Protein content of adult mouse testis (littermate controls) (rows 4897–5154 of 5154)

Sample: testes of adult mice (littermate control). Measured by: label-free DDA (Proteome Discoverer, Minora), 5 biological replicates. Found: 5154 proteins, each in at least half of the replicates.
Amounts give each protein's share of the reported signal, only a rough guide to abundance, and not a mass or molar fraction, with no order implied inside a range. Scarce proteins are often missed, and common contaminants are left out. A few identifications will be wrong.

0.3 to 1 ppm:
Protein AATF (Aatf) [Q9JKX4]; Monoacylglycerol lipase ABHD2 (Abhd2) [Q9QXM0]; Long-chain-fatty-acid--CoA ligase 5 (Acsl5) [Q8JZR0]; Acyl-CoA synthetase short-chain family member 3, mitochondrial (Acss3) [Q14DH7]; Activator of 90 kDa heat shock protein ATPase homolog 2 (Ahsa2) [Q8N9S3]; A-kinase anchor protein 9 (Akap9) [Q70FJ1]; Aldo-keto reductase family 1 member B7 (Akr1b7) [P21300]; Aldehyde dehydrogenase family 3 member B2 (Aldh3b2) [E9Q3E1]; Dol-P-Man:Man(5)GlcNAc(2)-PP-Dol alpha-1,3-mannosyltransferase (Alg3) [Q8K2A8]; Anaphase-promoting complex subunit 5 (Anapc5) [Q8BTZ4]; AP-4 complex subunit epsilon-1 (Ap4e1) [Q80V94]; Serine/threonine-protein kinase A-Raf (Araf) [P04627]; Rho guanine nucleotide exchange factor 1 (Arhgef1) [Q61210]; Rho guanine nucleotide exchange factor 12 (Arhgef12) [Q8R4H2]; BAG family molecular chaperone regulator 4 (Bag4) [Q8CI61]; Bestrophin-1 (Best1) [O88870]; Myc box-dependent-interacting protein 1 (Bin1) [O08539]; Ribosome biogenesis protein BRX1 homolog (Brix1) [Q9DCA5]; Guanine nucleotide exchange factor C9orf72 homolog (C9orf72) [Q6DFW0]; Calcium/calmodulin-dependent protein kinase type II subunit alpha (Camk2a) [P11798]; Calpain-3 (Capn3) [Q64691]; Caprin-2 (Caprin2) [Q05A80]; Cation channel sperm-associated auxiliary subunit zeta (Catsperz) [Q9CQP8]; Caveolin-2 (Cav2) [Q9WVC3]; Coiled-coil domain-containing protein 157 (Ccdc157) [Q5SPX1]; Coiled-coil domain-containing protein 167 (Ccdc167) [Q9D162]; Coiled-coil domain-containing protein 169 (Ccdc169) [Q8BXX9]; Cyclin-F (Ccnf) [P51944]; Cyclin-dependent kinase 19 (Cdk19) [Q8BWD8].
Cyclin-dependent kinase 8 (Cdk8) [Q8R3L8]; Centrosomal protein of 120 kDa (Cep120) [Q7TSG1]; Centrosomal protein of 290 kDa (Cep290) [Q6A078]; Ceramide kinase (Cerk) [Q8K4Q7]; Cilia- and flagella-associated protein 44 (Cfap44) [E9Q5M6]; Ciliary microtubule inner protein 1 (Cimip1) [Q9DA42]; Tetranectin (Clec3b) [P43025]; Collagen alpha-1(XIV) chain (Col14a1) [Q80X19]; COMM domain-containing protein 1 (Commd1) [Q8K4M5]; COMM domain-containing protein 4 (Commd4) [Q9CQ02]; Probable serine carboxypeptidase CPVL (Cpvl) [Q9D3S9]; Cysteine and glycine-rich protein 3 (Csrp3) [P50462]; CTP synthase 2 (Ctps2) [P70303]; Cytohesin-1 (Cyth1) [Q9QX11]; Death-associated protein 1 (Dap) [Q91XC8]; DDB1- and CUL4-associated factor 11 (Dcaf11) [Q91VU6]; Probable ATP-dependent RNA helicase DDX10 (Ddx10) [Q80Y44]; ATP-dependent RNA helicase DDX19A (Ddx19a) [Q61655]; DmX-like protein 1 (Dmxl1) [Q6PNC0]; DnaJ homolog subfamily C member 1 (Dnajc1) [Q61712]; DnaJ homolog subfamily C member 28 (Dnajc28) [Q8VCE1]; DnaJ homolog subfamily C member 5B (Dnajc5b) [Q9CQ94]; Dihydropyrimidine dehydrogenase [NADP(+)] (Dpyd) [Q8CHR6]; Dysbindin (Dtnbp1) [Q91WZ8]; Nondiscriminating glutamyl-tRNA synthetase EARS2, mitochondrial (Ears2) [Q9CXJ1]; EH domain-binding protein 1-like protein 1 (Ehbp1l1) [Q99MS7]; Elongin-A (Eloa) [Q8CB77]; Epithelial membrane protein 3 (Emp3) [O35912]; Ectonucleoside triphosphate diphosphohydrolase 1 (Entpd1) [P55772].
Transcription and mRNA export factor ENY2 (Eny2) [Q9JIX0]; DNA excision repair protein ERCC-1 (Ercc1) [P07903]; Protein FAM13B (Fam13b) [Q8K2H3]; F-box only protein 39 (Fbxo39) [Q5NBU5]; Protein FMC1 homolog (Fmc1) [Q9CR13]; Polypeptide N-acetylgalactosaminyltransferase 13 (Galnt13) [Q8CF93]; ADP-ribosylation factor-binding protein GGA3 (Gga3) [Q8BMI3]; DNA replication complex GINS protein PSF1 (Gins1) [Q9CZ15]; Alpha-galactosidase A (Gla) [P51569]; Glycerol-3-phosphate acyltransferase 1, mitochondrial (Gpam) [Q61586]; tRNA-queuosine alpha-mannosyltransferase (Gtdc1) [Q8BW56]; General transcription factor 3C polypeptide 4 (Gtf3c4) [Q8BMQ2]; G2 and S phase-expressed protein 1 (Gtse1) [Q8R080]; HEAT repeat-containing protein 6 (Heatr6) [Q6P1G0]; Protein HEATR9 (Heatr9) [Q5QNV8]; Probable helicase with zinc finger domain (Helz) [Q6DFV5]; Homocysteine-responsive endoplasmic reticulum-resident ubiquitin-like domain member 1 protein (Herpud1) [Q9JJK5]; Protein HEXIM2 (Hexim2) [Q3TVI4]; Heat shock 70 kDa protein 12B (Hspa12b) [Q9CZJ2]; Hydrocephalus-inducing protein (Hydin) [Q80W93]; DNA-binding protein SMUBP-2 (Ighmbp2) [P40694]; Immunoglobulin superfamily member 8 (Igsf8) [Q8R366]; Inhibitor of nuclear factor kappa-B kinase-interacting protein (Ikbip) [Q9DBZ1]; Inhibitor of growth protein 3 (Ing3) [Q8VEK6]; IQ domain-containing protein E (Iqce) [Q6PCQ0]; Iron-sulfur cluster assembly 2 homolog, mitochondrial (Isca2) [Q9DCB8]; Immunoglobulin superfamily containing leucine-rich repeat protein 2 (Islr2) [Q5RKR3]; E3 ubiquitin-protein ligase Itchy (Itch) [Q8C863]; Integrin alpha-1 (Itga1) [Q3V3R4].
Integrin alpha-6 (Itga6) [Q61739]; Inositol 1,4,5-trisphosphate-gated calcium channel ITPR2 (Itpr2) [Q9Z329]; JmjC domain-containing protein 8 (Jmjd8) [Q3TA59]; BTB/POZ domain-containing protein KCTD2 (Kctd2) [Q8CEZ0]; BTB/POZ domain-containing protein KCTD5 (Kctd5) [Q8VC57]; Kinesin-like protein KIF1A (Kif1a) [P33173]; Kinesin light chain 1 (Klc1) [O88447]; KICSTOR complex protein kaptin (Kptn) [Q8VCX6]; Lipid droplet-associated hydrolase (Ldah) [Q8BVA5]; Lipoyl synthase, mitochondrial (Lias) [Q99M04]; Lysophosphatidylcholine acyltransferase 2B (Lpcat2b) [Q9D5U0]; Lysophospholipid acyltransferase LPCAT4 (Lpcat4) [Q6NVG1]; Leucine-rich repeat-containing protein 69 (Lrrc69) [Q9D9Q0]; Lysozyme C-2 (Lyz2) [P08905]; Repressor of RNA polymerase III transcription MAF1 homolog (Maf1) [Q9D0U6]; Alpha-mannosidase 2x (Man2a2) [Q8BRK9]; Dual specificity mitogen-activated protein kinase kinase 1 (Map2k1) [P31938]; Target of rapamycin complex 2 subunit MAPKAP1 (Mapkap1) [Q8BKH7]; Methionine--tRNA ligase, mitochondrial (Mars2) [Q499X9]; S-adenosylmethionine synthase isoform type-1 (Mat1a) [Q91X83]; Mediator of RNA polymerase II transcription subunit 27 (Med27) [Q9DB40]; Methionine aminopeptidase 1D, mitochondrial (Metap1d) [Q9CPW9]; Mitochondrial dynamics protein MID51 (Mief1) [Q8BGV8]; Methylmalonic aciduria type A homolog, mitochondrial (Mmaa) [Q8C7H1]; Multiple myeloma tumor-associated protein 2 homolog (Mmtag2) [Q99LX5]; ATPase MORC2B (Morc2b) [Q8C5W4]; 55 kDa erythrocyte membrane protein (Mpp1) [P70290]; Large ribosomal subunit protein uL16m (Mrpl16) [Q99N93]; Large ribosomal subunit protein uL23m (Mrpl23) [O35972].
Large ribosomal subunit protein bL34m (Mrpl34) [Q99N91]; Large ribosomal subunit protein mL38 (Mrpl38) [Q8K2M0]; N-alpha-acetyltransferase 10 (Naa10) [Q9QY36]; Nibrin (Nbn) [Q9R207]; Nuclear envelope integral membrane protein 1 (Nemp1) [Q6ZQE4]; Transcriptional repressor NF-X1 (Nfx1) [B1AY10]; Nidogen-2 (Nid2) [O88322]; NM_145600_1-Zfp330_cds; Nucleolar protein 6 (Nol6) [Q8R5K4]; Steroidogenic factor 1 (Nr5a1) [P33242]; Iron-sulfur cluster transfer protein NUBPL (Nubpl) [Q9CWD8]; Origin recognition complex subunit 4 (Orc4) [O88708]; Origin recognition complex subunit 5 (Orc5) [Q9WUV0]; Oxysterol-binding protein-related protein 5 (Osbpl5) [Q9ER64]; Ig kappa chain V-II region 7S34.1 (P01630); Ig kappa chain V-V region HP 93G7 (P01645); H-2 class I histocompatibility antigen, alpha chain (P01896); ATPase PAAT (Paat) [Q9D2Q3]; PACRG-like protein (Pacrgl) [Q9D3X5]; Protein kinase C and casein kinase II substrate protein 3 (Pacsin3) [Q99JB8]; Pantothenate kinase 1 (Pank1) [Q8K4K6]; Poly(A)-specific ribonuclease PARN (Parn) [Q8VDG3]; PDZ and LIM domain protein 2 (Pdlim2) [Q8R1G6]; Phosphorylase b kinase regulatory subunit beta (Phkb) [Q7TSH2]; Phytanoyl-CoA dioxygenase, peroxisomal (Phyh) [O35386]; Phosphatidylinositol 4-phosphate 5-kinase type-1 alpha (Pip5k1a) [P70182]; Phosphatidylinositol 4-phosphate 5-kinase type-1 beta (Pip5k1b) [P70181]; Phosphatidylinositol 4-phosphate 5-kinase type-1 gamma (Pip5k1c) [O70161]; Phospholipase A and acyltransferase 5 (Plaat5) [Q9CPX5].
Pleckstrin homology domain-containing family F member 1 (Plekhf1) [Q3TB82]; Pleckstrin homology domain-containing family G member 5 (Plekhg5) [Q66T02]; Plastin-1 (Pls1) [Q3V0K9]; Plexin-A1 (Plxna1) [P70206]; N-fatty-acyl-amino acid synthase/hydrolase PM20D1 (Pm20d1) [Q8C165]; POU domain, class 5, transcription factor 2 (Pou5f2) [Q9DAC9]; Liprin-beta-1 (Ppfibp1) [Q8C8U0]; Peptidyl-prolyl cis-trans isomerase C (Ppic) [P30412]; Serine/threonine-protein phosphatase 2A regulatory subunit B'' subunit gamma (Ppp2r3c) [Q9JK24]; Serine/threonine-protein phosphatase 2B catalytic subunit beta isoform (Ppp3cb) [P48453]; Calcineurin subunit B type 1 (Ppp3r1) [Q63810]; Proline-rich protein 30 (Prr30) [Q9D9B7]; Pumilio homolog 3 (Pum3) [Q8BKS9]; Uncharacterized protein C8orf74 homolog (Q80ZQ3); Rieske domain-containing protein (Rfesd) [Q8K2P6]; RAB7A-interacting MON1-CCZ1 complex subunit 1 (Rimoc1) [Q8BR90]; RING finger protein 32 (Rnf32) [Q9JIT1]; Ribonuclease P protein subunit p30 (Rpp30) [O88796]; Ribosomal RNA-processing protein 7 homolog A (Rrp7a) [Q9D1C9]; Sterile alpha motif domain-containing protein 15 (Samd15) [F6XZJ7]; Histone deacetylase complex subunit SAP130 (Sap130) [Q8BIH0]; Protein-associating with the carboxyl-terminal domain of ezrin (Scyl3) [Q9DBQ7]; Succinate dehydrogenase assembly factor 1, mitochondrial (Sdhaf1) [Q3U276]; SEC14-like protein 1 (Sec14l1) [A8Y5H7]; Vesicle-trafficking protein SEC22a (Sec22a) [Q8BH47]; Protein transport protein Sec31B (Sec31b) [Q3TZ89]; Sentrin-specific protease 1 (Senp1) [P59110]; SEC14 domain and spectrin repeat-containing protein 1 (Sestd1) [Q80UK0]; Small G protein signaling modulator 3 (Sgsm3) [Q8VCZ6].
SH3 domain-binding protein 5-like (Sh3bp5l) [Q99LH9]; Protein SHQ1 homolog (Shq1) [Q7TMX5]; Signal-induced proliferation-associated 1-like protein 2 (Sipa1l2) [Q80TE4]; Solute carrier family 12 member 9 (Slc12a9) [Q99MR3]; Mitochondrial thiamine pyrophosphate carrier (Slc25a19) [Q9DAM5]; Mitochondrial glutathione transporter SLC25A40 (Slc25a40) [Q8BGP6]; Mitochondrial outer membrane protein SLC25A46 (Slc25a46) [Q9CQS4]; Sphingomyelin phosphodiesterase (Smpd1) [Q04519]; Small muscular protein (Smpx) [Q9DC77]; Ankyrin repeat domain-containing protein SOWAHB (Sowahb) [Q8BZW2]; Spermatogenesis-associated protein 3 (Spata3) [Q9D9T6]; Spermatogenesis-associated protein 32 (Spata32) [Q8C5V0]; Spatacsin (Spg11) [Q3UHA3]; 28S rRNA (uridine-N(3))-methyltransferase (Spout1) [Q3UHX9]; Signal peptide peptidase-like 3 (Sppl3) [Q9CUS9]; SLIT-ROBO Rho GTPase-activating protein 3 (Srgap3) [Q812A2]; Sushi domain-containing protein 3 (Susd3) [Q9D176]; Translational activator of cytochrome c oxidase 1 (Taco1) [Q8K0Z7]; Transport and Golgi organization 2 homolog (Tango2) [P54797]; Serine/threonine-protein kinase TAO2 (Taok2) [Q6ZQ29]; Serine/threonine-protein kinase TAO3 (Taok3) [Q8BYC6]; Tapasin (Tapbp) [Q9R233]; Threonine aspartase 1 (Tasp1) [Q8R1G1]; TBC1 domain family member 8 (Tbc1d8) [Q9Z1A9]; Transcription elongation factor A protein-like 5 (Tceal5) [Q8CCT4]; Transducin-like enhancer protein 4 (Tle4) [Q62441]; Transmembrane channel-like protein 5 (Tmc5) [Q32NZ6]; Transmembrane protein 104 (Tmem104) [Q3TB48]; Transmembrane protein 161B (Tmem161b) [Q8C2L6].
Transmembrane protein 201 (Tmem201) [A2A8U2]; Transmembrane protein 267 (Tmem267) [Q8VDR5]; Transmembrane protein 59 (Tmem59) [Q9QY73]; Trimethyllysine dioxygenase, mitochondrial (Tmlhe) [Q91ZE0]; E3 ubiquitin-protein ligase TRIM17 (Trim17) [Q7TPM3]; Tripartite motif-containing protein 42 (Trim42) [Q9D2H5]; Tripartite motif-containing protein 59 (Trim59) [Q922Y2]; Probable E3 ubiquitin-protein ligase TRIML1 (Triml1) [Q8BVP1]; Tuberin (Tsc2) [Q61037]; Tetratricopeptide repeat protein 29 (Ttc29) [Q80VM3]; Protein monoglycylase TTLL8 (Ttll8) [A4Q9F1]; Ubiquitin-like protein 3 (Ubl3) [Q9Z2M6]; Ubiquitin-like protein 4B (Ubl4b) [Q9CQ84]; E3 ubiquitin-protein ligase UBR3 (Ubr3) [Q5U430]; Ufm1-specific protease 2 (Ufsp2) [Q99K23]; BRCA1-A complex subunit RAP80 (Uimc1) [Q5U5Q9]; Ubiquitin carboxyl-terminal hydrolase 30 (Usp30) [Q3UN04]; Ubiquitin carboxyl-terminal hydrolase 46 (Usp46) [P62069]; Valine--tRNA ligase, mitochondrial (Vars2) [Q3U2A8]; WW domain-containing adapter protein with coiled-coil (Wac) [Q924H7]; WASH complex subunit 2 (Washc2) [Q6PGL7]; X-linked lymphocyte-regulated protein 3B (Xlr3b) [Q6P205]; YTH domain-containing family protein 3 (Ythdf3) [Q8BYK6]; Zinc finger protein 512 (Znf512) [Q69Z99]; Zinc finger protein 664 (Znf664) [Q4VA44]; Zinc finger ZZ-type and EF-hand domain-containing protein 1 (Zzef1) [Q5SSH7].

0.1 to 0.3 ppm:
Ankyrin repeat and BTB/POZ domain-containing protein 2 (Abtb2) [Q7TQI7]; BTB/POZ domain-containing protein 10 (Btbd10) [Q80X66]; Coiled-coil domain-containing protein 73 (Ccdc73) [Q8CDM4]; COMM domain-containing protein 3 (Commd3) [Q63829]; Fizzy-related protein homolog (Fzr1) [Q9R1K5]; Gap junction alpha-6 protein (Gja6) [Q6S5G4]; Importin-8 (Ipo8) [Q7TMY7]; Low-density lipoprotein receptor-related protein 6 (Lrp6) [O88572]; NOP protein chaperone 1 (Nopchap1) [Q9CX66]; Nik-related protein kinase (Nrk) [Q9R0G8]; Protein O-glucosyltransferase 2 (Poglut2) [Q9JHP7]; RecQ-mediated genome instability protein 1 (Rmi1) [Q9D4G9]; Ribonuclease P protein subunit p40 (Rpp40) [Q8R1F9]; Sterol regulatory element-binding protein cleavage-activating protein (Scap) [Q6GQT6]; KICSTOR complex protein SZT2 (Szt2) [A2A9C3]; Zinc finger protein 184 (Zfp184) [Q7TSH9].
Zinc finger protein 37 (Zfp37) [P17141]; Zinc finger protein with KRAB and SCAN domains 1 (Zkscan1) [Q8BGS3]; Zinc finger protein 271 (Znf271) [P15620]; Zinc finger protein 436 (Znf436) [Q8BPP0]; Zinc finger protein 473 homolog (Znf473) [Q8BI67]; Zinc finger protein 8 (Znf8) [Q8BGV5]; Zinc finger and SCAN domain-containing protein 2 (Zscan2) [Q07230].

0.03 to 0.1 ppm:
Activating transcription factor 7-interacting protein 1 (Atf7ip) [Q7TT18]; Cell division control protein 45 homolog (Cdc45) [Q9Z1X9]; FIGNL1-interacting regulator of recombination and mitosis (Firrm) [Q3TQQ9]; Lebercilin-like protein (Lca5l) [Q8C0X0]; Transcriptional protein SWT1 (Swt1) [Q9DBQ9]; E3 ubiquitin-protein ligase Topors (Topors) [Q80Z37].